**Ergic2 (Endoplasmic reticulum-Golgi intermediate compartment protein) in Rattus norvegicus [A0A0G2JYN4]**

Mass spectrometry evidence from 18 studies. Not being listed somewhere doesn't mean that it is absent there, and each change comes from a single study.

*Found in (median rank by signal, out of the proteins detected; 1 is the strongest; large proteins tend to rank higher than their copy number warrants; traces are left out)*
prostate — no. 1200 of 3900 (1 study)
INS-1E cells — no. 2600 of 10000 (1 study)
submandibular gland — no. 2100 of 4700 (1 study)
NR8383 cells — no. 2700 of 6000 (1 study)
spermatids — no. 2300 of 4200 (1 study)
liver — no. 2800 of 5600 (2 studies, 2600 to 3000)
glomerulus — no. 3000 of 6200 (1 study)
astrocytes — no. 2400 of 3700 (1 study)
spermatocytes — no. 2700 of 4300 (1 study)
R28 cells — no. 2700 of 4200 (1 study)
cultured neuronal cells — no. 3300 of 6300 (1 study)
Sertoli cells — no. 3000 of 4400 (1 study)
bone marrow mesenchymal stromal cells — no. 3900 of 7300 (1 study)
cortical neurons — no. 3200 of 4700 (1 study)
kidney tubules — no. 3700 of 5900 (1 study)
kidney — no. 4200 of 7600 (2 studies, 3800 to 4700)
hippocampus — no. 5000 of 8500 (2 studies, 4600 to 5400)

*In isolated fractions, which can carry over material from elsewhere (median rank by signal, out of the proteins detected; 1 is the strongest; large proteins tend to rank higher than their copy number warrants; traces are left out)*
INS-1E cells, membranes — no. 1200 of 9300 (1 study)
L6 myoblasts, membranes — no. 1100 of 6200 (1 study)
liver, microsomes — no. 1500 of 5400 (1 study)

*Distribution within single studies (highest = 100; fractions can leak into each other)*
fractions of INS-1E cells: membranes 100, whole 36, nucleus 20

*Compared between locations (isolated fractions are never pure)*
membrane fraction vs total lysate [Rattus norvegicus INS-1E cells]: 2.2-fold higher (n=3)
nucleus vs total lysate [Rattus norvegicus INS-1E cells]: 1.9-fold lower (n=3)